# Homo sapiens ACTR3C (Actin-related protein 3C)

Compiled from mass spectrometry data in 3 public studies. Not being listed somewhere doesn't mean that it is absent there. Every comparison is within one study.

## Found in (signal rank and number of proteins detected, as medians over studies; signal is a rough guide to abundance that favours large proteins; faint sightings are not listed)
aortic smooth muscle cells | no. 640 of 5300 (1 study)
medulloblastoma | no. 1400 of 7200 (1 study)
spleen | no. 1700 of 3200 (1 study)